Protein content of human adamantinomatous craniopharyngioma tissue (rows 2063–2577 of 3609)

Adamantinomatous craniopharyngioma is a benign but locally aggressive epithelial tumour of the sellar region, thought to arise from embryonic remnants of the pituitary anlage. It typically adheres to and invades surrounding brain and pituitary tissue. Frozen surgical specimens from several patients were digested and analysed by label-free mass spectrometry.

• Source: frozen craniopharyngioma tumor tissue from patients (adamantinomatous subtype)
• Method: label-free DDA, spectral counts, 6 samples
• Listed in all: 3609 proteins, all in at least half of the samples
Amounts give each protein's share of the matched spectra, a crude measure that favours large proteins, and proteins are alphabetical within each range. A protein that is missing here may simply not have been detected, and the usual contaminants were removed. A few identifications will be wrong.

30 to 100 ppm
• AARS1 (Alanine--tRNA ligase, cytoplasmic)
• ABCF3 (ATP-binding cassette sub-family F member 3)
• ABLIM1 (Actin-binding LIM protein 1)
• ACP2 (Lysosomal acid phosphatase)
• ACSS3 (Acyl-CoA synthetase short-chain family member 3, mitochondrial)
• ADK (Adenosine kinase)
• ADPGK (ADP-dependent glucokinase)
• AFDN (Afadin)
• AFM (Afamin)
• AGPAT3 (1-acyl-sn-glycerol-3-phosphate acyltransferase gamma)
• AGPAT5 (1-acyl-sn-glycerol-3-phosphate acyltransferase epsilon)
• AHCTF1 (Protein ELYS)
• AIMP1 (Aminoacyl tRNA synthase complex-interacting multifunctional protein 1)
• ALDH1L1 (Cytosolic 10-formyltetrahydrofolate dehydrogenase)
• ALG1 (Chitobiosyldiphosphodolichol beta-mannosyltransferase)
• ALG5 (Dolichyl-phosphate beta-glucosyltransferase)
• ANP32E (Acidic leucine-rich nuclear phosphoprotein 32 family member E)
• AOC3 (Amine oxidase [copper-containing] 3)
• AP1B1 (AP-1 complex subunit beta-1)
• AP1S1 (AP-1 complex subunit sigma-1A)
• APEH (Acylamino-acid-releasing enzyme)
• ARFGEF2 (Brefeldin A-inhibited guanine nucleotide-exchange protein 2)
• ARFRP1 (ADP-ribosylation factor-related protein 1)
• ARHGDIA (Rho GDP-dissociation inhibitor 1)
• ARL3 (ADP-ribosylation factor-like protein 3)
• ARMC1 (Armadillo repeat-containing protein 1)
• ARPC5 (Actin-related protein 2/3 complex subunit 5)
• ATAD1 (Outer mitochondrial transmembrane helix translocase)
• ATP6V1F (V-type proton ATPase subunit F)
• B3GAT3 (Galactosylgalactosylxylosylprotein 3-beta-glucuronosyltransferase 3)
• BAG6 (Large proline-rich protein BAG6)
• BAX (Apoptosis regulator BAX)
• BBS1 (BBSome complex member BBS1)
• BBS2 (BBSome complex member BBS2)
• BDH2 (Dehydrogenase/reductase SDR family member 6)
• BLVRA (Biliverdin reductase A)
• BOP1 (Ribosome biogenesis protein BOP1)
• BRK1 (Protein BRICK1)
• BST1 (ADP-ribosyl cyclase/cyclic ADP-ribose hydrolase 2)
• C11orf54 (Ester hydrolase C11orf54)
• C1R (Complement C1r subcomponent)
• CAB39L (Calcium-binding protein 39-like)
• CACYBP (Calcyclin-binding protein)
• CAMK2G (Calcium/calmodulin-dependent protein kinase type II subunit gamma)
• CARD19 (Caspase recruitment domain-containing protein 19)
• CAVIN2 (Caveolae-associated protein 2)
• CC2D1A (Coiled-coil and C2 domain-containing protein 1A)
• CCDC168 (Leucine-rich repeat transmembrane protein CCDC168)
• CCDC22 (Coiled-coil domain-containing protein 22)
• CCDC90B (Coiled-coil domain-containing protein 90B, mitochondrial)
• CD200 (OX-2 membrane glycoprotein)
• CDC40 (Pre-mRNA-processing factor 17)
• CDH3 (Cadherin-3)
• CDK9 (Cyclin-dependent kinase 9)
• CELF2 (CUGBP Elav-like family member 2)
• CELSR2 (Cadherin EGF LAG seven-pass G-type receptor 2)
• CEND1 (Cell cycle exit and neuronal differentiation protein 1)
• CES1 (Liver carboxylesterase 1)
• CETN2 (Centrin-2)
• CFHR1 (Complement factor H-related protein 1)
• CHERP (Calcium homeostasis endoplasmic reticulum protein)
• CHMP1A (Charged multivesicular body protein 1a)
• CHMP2A (Charged multivesicular body protein 2a)
• CHMP5 (Charged multivesicular body protein 5)
• CHST14 (Carbohydrate sulfotransferase 14)
• CLCN3 (H(+)/Cl(-) exchange transporter 3)
• CLPTM1L (Lipid scramblase CLPTM1L)
• CLPX (ATP-dependent clpX-like chaperone, mitochondrial)
• CMA1 (Chymase)
• COA3 (Cytochrome c oxidase assembly factor 3 homolog, mitochondrial)
• COL4A4 (Collagen alpha-4(IV) chain)
• COL5A2 (Collagen alpha-2(V) chain)
• COPG2 (Coatomer subunit gamma-2)
• COPS8 (COP9 signalosome complex subunit 8)
• COPZ1 (Coatomer subunit zeta-1)
• COQ9 (Ubiquinone biosynthesis protein COQ9, mitochondrial)
• COX7A2L (Cytochrome c oxidase subunit 7A2-like, mitochondrial)
• CPA3 (Mast cell carboxypeptidase A)
• CPB2 (Carboxypeptidase B2)
• CPD (Carboxypeptidase D)
• CPNE8 (Copine-8)
• CPVL (Probable serine carboxypeptidase CPVL)
• CREB1 (Cyclic AMP-responsive element-binding protein 1)
• CRELD1 (Protein disulfide isomerase CRELD1)
• CRK (Adapter molecule crk)
• CRTAP (Cartilage-associated protein)
• CRYL1 (Lambda-crystallin homolog)
• CSTF1 (Cleavage stimulation factor subunit 1)
• CTNNBL1 (Beta-catenin-like protein 1)
• CTNND2 (Catenin delta-2)
• CTSA (Lysosomal protective protein)
• CTSC (Dipeptidyl peptidase 1)
• CTSF (Cathepsin F)
• CYBC1 (Cytochrome b-245 chaperone 1)
• CYFIP2 (Cytoplasmic FMR1-interacting protein 2)
• CYP2U1 (Cytochrome P450 2U1)
• DAP3 (Small ribosomal subunit protein mS29)
• DAZAP1 (DAZ-associated protein 1)
• DBI (Acyl-CoA-binding protein)
• DCLK1 (Serine/threonine-protein kinase DCLK1)
• DCPS (m7GpppX diphosphatase)
• DDX18 (ATP-dependent RNA helicase DDX18)
• DEFA3 (Neutrophil defensin 3)
• DERL1 (Derlin-1)
• DHCR7 (7-dehydrocholesterol reductase)
• DHODH (Dihydroorotate dehydrogenase (quinone), mitochondrial)
• DHRS3 (Short-chain dehydrogenase/reductase 3)
• DHTKD1 (2-oxoadipate dehydrogenase complex component E1)
• DHX29 (ATP-dependent RNA helicase DHX29)
• DIAPH1 (Protein diaphanous homolog 1)
• DMD (Dystrophin)
• DNAJB2 (DnaJ homolog subfamily B member 2)
• DOLPP1 (Dolichyldiphosphatase 1)
• DPCD (Protein DPCD)
• DPY19L1 (Protein C-mannosyl-transferase DPY19L1)
• DYNC1LI1 (Cytoplasmic dynein 1 light intermediate chain 1)
• EBP (3-beta-hydroxysteroid-Delta(8),Delta(7)-isomerase)
• ECPAS (Proteasome adapter and scaffold protein ECM29)
• EEF1E1 (Eukaryotic translation elongation factor 1 epsilon-1)
• EEFSEC (Selenocysteine-specific elongation factor)
• EHD4 (EH domain-containing protein 4)
• EIF2B1 (Translation initiation factor eIF2B subunit alpha)
• EIF2S2 (Eukaryotic translation initiation factor 2 subunit 2)
• EIF3G (Eukaryotic translation initiation factor 3 subunit G)
• EIF3J (Eukaryotic translation initiation factor 3 subunit J)
• EIF4B (Eukaryotic translation initiation factor 4B)
• EIPR1 (EARP and GARP complex-interacting protein 1)
• ELMO2 (Engulfment and cell motility protein 2)
• ELMOD2 (ELMO domain-containing protein 2)
• EMC3 (ER membrane protein complex subunit 3)
• EMP3 (Epithelial membrane protein 3)
• ENAH (Protein enabled homolog)
• ENTPD1 (Ectonucleoside triphosphate diphosphohydrolase 1)
• EPN1 (Epsin-1)
• EPS8L2 (Epidermal growth factor receptor kinase substrate 8-like protein 2)
• FABP5 (Fatty acid-binding protein 5)
• FAH (Fumarylacetoacetase)
• FAM98A (Protein FAM98A)
• FBP1 (Fructose-1,6-bisphosphatase 1)
• FGF2 (Fibroblast growth factor 2)
• FKBP1A (Peptidyl-prolyl cis-trans isomerase FKBP1A)
• FN3KRP (Ketosamine-3-kinase)
• FOXK1 (Forkhead box protein K1)
• FUNDC2 (FUN14 domain-containing protein 2)
• FXYD6 (FXYD domain-containing ion transport regulator 6)
• GALC (Galactocerebrosidase)
• GBE1 (1,4-alpha-glucan-branching enzyme)
• GBP2 (Guanylate-binding protein 2)
• GCDH (Glutaryl-CoA dehydrogenase, mitochondrial)
• GDE1 (Glycerophosphodiester phosphodiesterase 1)
• GFM1 (Elongation factor G, mitochondrial)
• GGH (Gamma-glutamyl hydrolase)
• GGT1 (Glutathione hydrolase 1 proenzyme)
• GLIPR2 (Golgi-associated plant pathogenesis-related protein 1)
• GLRX5 (Glutaredoxin-related protein 5, mitochondrial)
• GNB4 (Guanine nucleotide-binding protein subunit beta-4)
• GNG4 (Guanine nucleotide-binding protein G(I)/G(S)/G(O) subunit gamma-4)
• GNG5 (Guanine nucleotide-binding protein G(I)/G(S)/G(O) subunit gamma-5)
• GOLT1B (Vesicle transport protein GOT1B)
• GOSR2 (Golgi SNAP receptor complex member 2)
• GPAA1 (GPI-anchor transamidase component GPAA1)
• GPR89A (Golgi pH regulator A)
• GPX4 (Phospholipid hydroperoxide glutathione peroxidase GPX4)
• GRN (Progranulin)
• GSK3B (Glycogen synthase kinase-3 beta)
• GSS (Glutathione synthetase)
• GTF3C5 (General transcription factor 3C polypeptide 5)
• GUSB (Beta-glucuronidase)
• HBG1 (Hemoglobin subunit gamma-1)
• HBS1L (HBS1-like protein)
• HCLS1 (Hematopoietic lineage cell-specific protein)
• HDHD3 (Haloacid dehalogenase-like hydrolase domain-containing protein 3)
• HEBP2 (Heme-binding protein 2)
• HEXA (Beta-hexosaminidase subunit alpha)
• HIGD1A (HIG1 domain family member 1A, mitochondrial)
• HINT1 (Adenosine 5'-monophosphoramidase HINT1)
• HINT3 (Adenosine 5'-monophosphoramidase HINT3)
• HIP1 (Huntingtin-interacting protein 1)
• HLA-DQB1 (HLA class II histocompatibility antigen, DQ beta 1 chain)
• HMGA1 (High mobility group protein HMG-I/HMG-Y)
• HRAS (GTPase HRas)
• HSPB6 (Heat shock protein beta-6)
• HSPB8 (Heat shock protein beta-8)
• IBA57 (Iron-sulfur cluster assembly factor IBA57, mitochondrial)
• IGFALS (Insulin-like growth factor-binding protein complex acid labile subunit)
• IGKV3D-20 (Immunoglobulin kappa variable 3D-20)
• IGSF3 (Immunoglobulin superfamily member 3)
• IGSF8 (Immunoglobulin superfamily member 8)
• IK (Protein Red)
• INF2 (Inverted formin-2)
• IQSEC1 (IQ motif and SEC7 domain-containing protein 1)
• ISLR (Immunoglobulin superfamily containing leucine-rich repeat protein)
• ITCH (E3 ubiquitin-protein ligase Itchy homolog)
• JCHAIN (Immunoglobulin J chain)
• KANK2 (KN motif and ankyrin repeat domain-containing protein 2)
• KIF13B (Kinesin-like protein KIF13B)
• KIF21A (Kinesin-like protein KIF21A)
• KLC1 (Kinesin light chain 1)
• KPNA3 (Importin subunit alpha-4)
• LAMA1 (Laminin subunit alpha-1)
• LAMTOR1 (Ragulator complex protein LAMTOR1)
• LAMTOR2 (Ragulator complex protein LAMTOR2)
• LAMTOR3 (Ragulator complex protein LAMTOR3)
• LARS2 (Leucine--tRNA ligase, mitochondrial)
• LEMD3 (Inner nuclear membrane protein Man1)
• LGMN (Legumain)
• LPCAT1 (Lysophosphatidylcholine acyltransferase 1)
• LSM3 (U6 snRNA-associated Sm-like protein LSm3)
• LSM4 (U6 snRNA-associated Sm-like protein LSm4)
• LSP1 (Lymphocyte-specific protein 1)
• LTBP4 (Latent-transforming growth factor beta-binding protein 4)
• M6PR (Cation-dependent mannose-6-phosphate receptor)
• MAP2 (Microtubule-associated protein 2)
• MAPT (Microtubule-associated protein tau)
• MARCHF5 (E3 ubiquitin-protein ligase MARCHF5)
• MAT2B (Methionine adenosyltransferase 2 subunit beta)
• MAVS (Mitochondrial antiviral-signaling protein)
• MBNL1 (Muscleblind-like protein 1)
• MCEE (Methylmalonyl-CoA epimerase, mitochondrial)
• MCTS1 (Malignant T-cell-amplified sequence 1)
• ME1 (NADP-dependent malic enzyme)
• MESD (LRP chaperone MESD)
• METAP1 (Methionine aminopeptidase 1)
• MFF (Mitochondrial fission factor)
• MICOS13 (MICOS complex subunit MIC13)
• MLF2 (Myeloid leukemia factor 2)
• MLYCD (Malonyl-CoA decarboxylase, mitochondrial)
• MMS19 (MMS19 nucleotide excision repair protein homolog)
• MOB1A (MOB kinase activator 1A)
• MON2 (Protein MON2 homolog)
• MPDU1 (Mannose-P-dolichol utilization defect 1 protein)
• MPP2 (MAGUK p55 subfamily member 2)
• MRC1 (Macrophage mannose receptor 1)
• MRPL1 (Large ribosomal subunit protein uL1m)
• MRPL12 (Large ribosomal subunit protein bL12m)
• MRPL19 (Large ribosomal subunit protein bL19m)
• MRPL3 (Large ribosomal subunit protein uL3m)
• MRPL39 (Large ribosomal subunit protein mL39)
• MRPL43 (Large ribosomal subunit protein mL43)
• MRPL47 (Large ribosomal subunit protein uL29m)
• MRPL9 (Large ribosomal subunit protein bL9m)
• MRPS11 (Small ribosomal subunit protein uS11m)
• MRPS22 (Small ribosomal subunit protein mS22)
• MRPS35 (Small ribosomal subunit protein mS35)
• MRPS5 (Small ribosomal subunit protein uS5m)
• MRPS9 (Small ribosomal subunit protein uS9m)
• MRTO4 (mRNA turnover protein 4 homolog)
• MT-ND4 (NADH-ubiquinone oxidoreductase chain 4)
• MT-ND5 (NADH-ubiquinone oxidoreductase chain 5)
• MTOR (Serine/threonine-protein kinase mTOR)
• MYCBP (c-Myc-binding protein)
• MYDGF (Myeloid-derived growth factor)
• MYG1 (MYG1 exonuclease)
• MYO1E (Unconventional myosin-Ie)
• NAPB (Beta-soluble NSF attachment protein)
• NAT10 (RNA cytidine acetyltransferase)
• NCS1 (Neuronal calcium sensor 1)
• NDUFA2 (NADH dehydrogenase [ubiquinone] 1 alpha subcomplex subunit 2)
• NDUFAF2 (NADH dehydrogenase [ubiquinone] 1 alpha subcomplex assembly factor 2)
• NDUFAF4 (NADH dehydrogenase [ubiquinone] 1 alpha subcomplex assembly factor 4)
• NDUFB1 (NADH dehydrogenase [ubiquinone] 1 beta subcomplex subunit 1)
• NDUFB11 (NADH dehydrogenase [ubiquinone] 1 beta subcomplex subunit 11, mitochondrial)
• NDUFS6 (NADH dehydrogenase [ubiquinone] iron-sulfur protein 6, mitochondrial)
• NECTIN2 (Nectin-2)
• NEK7 (Serine/threonine-protein kinase Nek7)
• NEK9 (Serine/threonine-protein kinase Nek9)
• NENF (Neudesin)
• NF1 (Neurofibromin)
• NFU1 (NFU1 iron-sulfur cluster scaffold homolog, mitochondrial)
• NIBAN1 (Protein Niban 1)
• NIF3L1 (NIF3-like protein 1)
• NOLC1 (Nucleolar and coiled-body phosphoprotein 1)
• NPC1 (NPC intracellular cholesterol transporter 1)
• NPC2 (NPC intracellular cholesterol transporter 2)
• NT5C2 (Cytosolic purine 5'-nucleotidase)
• NUBP2 (Cytosolic Fe-S cluster assembly factor NUBP2)
• NUDT16L1 (Tudor-interacting repair regulator protein)
• NUP35 (Nucleoporin NUP35)
• NUP43 (Nucleoporin Nup43)
• NUP62 (Nuclear pore glycoprotein p62)
• NUTF2 (Nuclear transport factor 2)
• OCRL (Inositol polyphosphate 5-phosphatase OCRL)
• OPA3 (Optic atrophy 3 protein)
• OSTF1 (Osteoclast-stimulating factor 1)
• OXA1L (Mitochondrial inner membrane protein OXA1L)
• P3H1 (Prolyl 3-hydroxylase 1)
• PABPC4 (Polyadenylate-binding protein 4)
• PAIP1 (Polyadenylate-binding protein-interacting protein 1)
• PANK4 (4'-phosphopantetheine phosphatase)
• PCBD1 (Pterin-4-alpha-carbinolamine dehydratase)
• PCID2 (PCI domain-containing protein 2)
• PCSK1 (Neuroendocrine convertase 1)
• PCYOX1L (Prenylcysteine oxidase 1-like)
• PDLIM4 (PDZ and LIM domain protein 4)
• PDLIM7 (PDZ and LIM domain protein 7)
• PDS5A (Sister chromatid cohesion protein PDS5 homolog A)
• PEA15 (Astrocytic phosphoprotein PEA-15)
• PECAM1 (Platelet endothelial cell adhesion molecule)
• PEPD (Xaa-Pro dipeptidase)
• PFKFB2 (6-phosphofructo-2-kinase/fructose-2,6-bisphosphatase 2)
• PGLS (6-phosphogluconolactonase)
• PHF14 (PHD finger protein 14)
• PHF5A (PHD finger-like domain-containing protein 5A)
• PIK3R4 (Phosphoinositide 3-kinase regulatory subunit 4)
• PIR (Pirin)
• PITX2 (Pituitary homeobox 2)
• PKN2 (Serine/threonine-protein kinase N2)
• PLCD1 (1-phosphatidylinositol 4,5-bisphosphate phosphodiesterase delta-1)
• PLCH1 (1-phosphatidylinositol 4,5-bisphosphate phosphodiesterase eta-1)
• PLP2 (Proteolipid protein 2)
• PLPP3 (Phospholipid phosphatase 3)
• PMPCA (Mitochondrial-processing peptidase subunit alpha)
• PMPCB (Mitochondrial-processing peptidase subunit beta)
• PMVK (Phosphomevalonate kinase)
• POFUT2 (GDP-fucose protein O-fucosyltransferase 2)
• POGLUT3 (Protein O-glucosyltransferase 3)
• POGZ (Pogo transposable element with ZNF domain)
• POLR2E (DNA-directed RNA polymerases I, II, and III subunit RPABC1)
• POLR2H (DNA-directed RNA polymerases I, II, and III subunit RPABC3)
• PPIL1 (Peptidyl-prolyl cis-trans isomerase-like 1)
• PPM1A (Protein phosphatase 1A)
• PPOX (Protoporphyrinogen oxidase)
• PPP1CA (Serine/threonine-protein phosphatase PP1-alpha catalytic subunit)
• PPP1R12A (Protein phosphatase 1 regulatory subunit 12A)
• PPP1R13L (RelA-associated inhibitor)
• PPP2R5D (Serine/threonine-protein phosphatase 2A 56 kDa regulatory subunit delta isoform)
• PPP3CA (Protein phosphatase 3 catalytic subunit alpha)
• PPP5C (Serine/threonine-protein phosphatase 5)
• PRCP (Lysosomal Pro-X carboxypeptidase)
• PRKAG1 (5'-AMP-activated protein kinase subunit gamma-1)
• PRKAR1A (cAMP-dependent protein kinase type I-alpha regulatory subunit)
• PRNP (Major prion protein)
• PRP4K (Serine/threonine-protein kinase PRP4 homolog)
• PRPF3 (U4/U6 small nuclear ribonucleoprotein Prp3)
• PRPF31 (U4/U6 small nuclear ribonucleoprotein Prp31)
• PRPF38A (Pre-mRNA-splicing factor 38A)
• PRPF38B (Pre-mRNA-splicing factor 38B)
• PRPF4 (U4/U6 small nuclear ribonucleoprotein Prp4)
• PSMB6 (Proteasome subunit beta type-6)
• PSMB8 (Proteasome subunit beta type-8)
• PSMB9 (Proteasome subunit beta type-9)
• PTCD3 (Small ribosomal subunit protein mS39)
• PTGR3 (Prostaglandin reductase 3)
• PTK7 (Inactive tyrosine-protein kinase 7)
• PTPA (Serine/threonine-protein phosphatase 2A activator)
• PTPMT1 (Phosphatidylglycerophosphatase and protein-tyrosine phosphatase 1)
• PTPN1 (Tyrosine-protein phosphatase non-receptor type 1)
• PTPN11 (Tyrosine-protein phosphatase non-receptor type 11)
• PTPN9 (Tyrosine-protein phosphatase non-receptor type 9)
• PTPRF (Receptor-type tyrosine-protein phosphatase F)
• PTPRN2 (Receptor-type tyrosine-protein phosphatase N2)
• PUM1 (Pumilio homolog 1)
• PURB (Transcriptional regulator protein Pur-beta)
• PXN (Paxillin)
• PYCARD (Apoptosis-associated speck-like protein containing a CARD)
• PYCR3 (Pyrroline-5-carboxylate reductase 3)
• QPCT (Glutaminyl-peptide cyclotransferase)
• RAB11FIP1 (Rab11 family-interacting protein 1)
• RAB13 (Ras-related protein Rab-13)
• RAB34 (Ras-related protein Rab-34)
• RAB5B (Ras-related protein Rab-5B)
• RANGAP1 (Ran GTPase-activating protein 1)
• RAP1A (Ras-related protein Rap-1A)
• RBBP7 (Histone-binding protein RBBP7)
• RBM12 (RNA-binding protein 12)
• RBMXL1 (RNA binding motif protein, X-linked-like-1)
• RBP1 (Retinol-binding protein 1)
• RCC2 (Protein RCC2)
• RECQL (ATP-dependent DNA helicase Q1)
• RER1 (Protein RER1)
• RHEB (GTP-binding protein Rheb)
• RHOB (Rho-related GTP-binding protein RhoB)
• RIC8A (Chaperone Ric-8A)
• RING1 (E3 ubiquitin-protein ligase RING1)
• ROCK2 (Rho-associated protein kinase 2)
• RPA2 (Replication protein A 32 kDa subunit)
• RPL36A (Large ribosomal subunit protein eL42)
• RPLP1 (Large ribosomal subunit protein P1)
• RPS27L (Ribosomal protein eS27-like)
• RPS29 (Small ribosomal subunit protein uS14)
• RRAGA (Ras-related GTP-binding protein A)
• RRAS2 (Ras-related protein R-Ras2)
• RTCA (RNA 3'-terminal phosphate cyclase)
• RUFY3 (Protein RUFY3)
• SCAF4 (SR-related and CTD-associated factor 4)
• SCAMP2 (Secretory carrier-associated membrane protein 2)
• SCD5 (Stearoyl-CoA desaturase 5)
• SCFD2 (Sec1 family domain-containing protein 2)
• SDHD (Succinate dehydrogenase [ubiquinone] cytochrome b small subunit, mitochondrial)
• SEC61B (Protein transport protein Sec61 subunit beta)
• SEPTIN3 (Neuronal-specific septin-3)
• SERPINE2 (Glia-derived nexin)
• SF3B4 (Splicing factor 3B subunit 4)
• SF3B5 (Splicing factor 3B subunit 5)
• SFRP1 (Secreted frizzled-related protein 1)
• SFXN5 (Sideroflexin-5)
• SH3BGRL (Adapter SH3BGRL)
• SH3GL1 (Endophilin-A2)
• SH3GL2 (Endophilin-A1)
• SH3GLB1 (Endophilin-B1)
• SH3PXD2B (SH3 and PX domain-containing protein 2B)
• SHTN1 (Shootin-1)
• SIGMAR1 (Sigma non-opioid intracellular receptor 1)
• SIN3A (Paired amphipathic helix protein Sin3a)
• SIRT5 (NAD-dependent protein deacylase sirtuin-5, mitochondrial)
• SKIC2 (Superkiller complex protein 2)
• SKIC8 (Superkiller complex protein 8)
• SLC12A9 (Solute carrier family 12 member 9)
• SLC16A3 (Monocarboxylate transporter 4)
• SLC1A4 (Neutral amino acid transporter A)
• SLC22A14 (Solute carrier family 22 member 14)
• SLC23A2 (Solute carrier family 23 member 2)
• SLC26A2 (Sulfate transporter)
• SLC2A14 (Solute carrier family 2, facilitated glucose transporter member 14)
• SLC30A7 (Zinc transporter 7)
• SLC33A1 (Acetyl-coenzyme A transporter 1)
• SLC35B2 (Adenosine 3'-phospho 5'-phosphosulfate transporter 1)
• SLC35E1 (Solute carrier family 35 member E1)
• SLC39A14 (Metal cation symporter ZIP14)
• SLC41A3 (Solute carrier family 41 member 3)
• SLC4A4 (Electrogenic sodium bicarbonate cotransporter 1)
• SLC9A1 (Sodium/hydrogen exchanger 1)
• SLMAP (Sarcolemmal membrane-associated protein)
• SLPI (Antileukoproteinase)
• SMCHD1 (Structural maintenance of chromosomes flexible hinge domain-containing protein 1)
• SMPD4 (Sphingomyelin phosphodiesterase 4)
• SNAP23 (Synaptosomal-associated protein 23)
• SNAPIN (SNARE-associated protein Snapin)
• SNRPGP15 (Putative small nuclear ribonucleoprotein G-like protein 15)
• SNX17 (Sorting nexin-17)
• SNX27 (Sorting nexin-27)
• SNX9 (Sorting nexin-9)
• SOD3 (Extracellular superoxide dismutase [Cu-Zn])
• SP100 (Nuclear autoantigen Sp-100)
• SPCS1 (Signal peptidase complex subunit 1)
• SPON1 (Spondin-1)
• SPP2 (Secreted phosphoprotein 24)
• SPTLC1 (Serine palmitoyltransferase 1)
• SRP54 (Signal recognition particle subunit SRP54)
• SRP72 (Signal recognition particle subunit SRP72)
• SRRM1 (Serine/arginine repetitive matrix protein 1)
• SRSF11 (Serine/arginine-rich splicing factor 11)
• STAG2 (Cohesin subunit SA-2)
• STAT2 (Signal transducer and activator of transcription 2)
• STAU1 (Double-stranded RNA-binding protein Staufen homolog 1)
• STON2 (Stonin-2)
• STXBP2 (Syntaxin-binding protein 2)
• SYMPK (Symplekin)
• SYNPO2 (Synaptopodin-2)
• SYT5 (Synaptotagmin-5)
• TAX1BP3 (Tax1-binding protein 3)
• TBC1D17 (TBC1 domain family member 17)
• TBC1D2 (TBC1 domain family member 2A)
• TBL1XR1 (F-box-like/WD repeat-containing protein TBL1XR1)
• TBL3 (Transducin beta-like protein 3)
• TCEA1 (Transcription elongation factor A protein 1)
• TCEAL5 (Transcription elongation factor A protein-like 5)
• TCIRG1 (V-type proton ATPase 116 kDa subunit a 3)
• TCOF1 (Treacle protein)
• TES (Testin)
• TEX10 (Testis-expressed protein 10)
• TFG (Protein TFG)
• TGFB1I1 (Transforming growth factor beta-1-induced transcript 1 protein)
• THOC6 (THO complex subunit 6)
• TIMM13 (Mitochondrial import inner membrane translocase subunit Tim13)
• TIMM9 (Mitochondrial import inner membrane translocase subunit Tim9)
• TIMP2 (Metalloproteinase inhibitor 2)
• TIMP3 (Metalloproteinase inhibitor 3)
• TM7SF2 (Delta(14)-sterol reductase TM7SF2)
• TMCO1 (Calcium load-activated calcium channel)
• TMED1 (Transmembrane emp24 domain-containing protein 1)
• TMED5 (Transmembrane emp24 domain-containing protein 5)
• TMEM160 (Transmembrane protein 160)
• TMEM192 (Transmembrane protein 192)
• TMEM70 (Transmembrane protein 70, mitochondrial)
• TMLHE (Trimethyllysine dioxygenase, mitochondrial)
• TNN (Tenascin-N)
• TNS3 (Tensin-3)
• TOM1L2 (TOM1-like protein 2)
• TP63 (Tumor protein 63)
• TPM2 (Tropomyosin beta chain)
• TPRG1L (Tumor protein p63-regulated gene 1-like protein)
• TRA2A (Transformer-2 protein homolog alpha)
• TRAM1 (Translocating chain-associated membrane protein 1)
• TRIM4 (E3 ubiquitin-protein ligase TRIM4)
• TRIP6 (Thyroid receptor-interacting protein 6)
• TSFM (Elongation factor Ts, mitochondrial)
• UBAP2L (Ubiquitin-associated protein 2-like)
• UBE2V1 (Ubiquitin-conjugating enzyme E2 variant 1)
• UBE4A (Ubiquitin conjugation factor E4 A)
• UBXN1 (UBX domain-containing protein 1)
• UBXN4 (UBX domain-containing protein 4)
• UBXN6 (UBX domain-containing protein 6)
• UGDH (UDP-glucose 6-dehydrogenase)
• USP12 (Ubiquitin carboxyl-terminal hydrolase 12)
• VAMP8 (Vesicle-associated membrane protein 8)
• VAT1L (Synaptic vesicle membrane protein VAT-1 homolog-like)
• VMA22 (Vacuolar ATPase assembly protein VMA22)
• VPS13A (Intermembrane lipid transfer protein VPS13A)
• VPS28 (Vacuolar protein sorting-associated protein 28 homolog)
• VPS33A (Vacuolar protein sorting-associated protein 33A)
• VPS52 (Vacuolar protein sorting-associated protein 52 homolog)
• WASHC4 (WASH complex subunit 4)
• WBP11 (WW domain-binding protein 11)
• WDR5 (WD repeat-containing protein 5)
• WLS (Protein wntless homolog)
• XPNPEP1 (Xaa-Pro aminopeptidase 1)
• XRN2 (5'-3' exoribonuclease 2)
• YIPF6 (Protein YIPF6)
• YTHDF1 (YTH domain-containing family protein 1)
• ZBTB20 (Zinc finger and BTB domain-containing protein 20)
• ZDHHC13 (Palmitoyltransferase ZDHHC13)
• ZNF207 (BUB3-interacting and GLEBS motif-containing protein ZNF207)
• ZNF22 (Zinc finger protein 22)
• ZYX (Zyxin)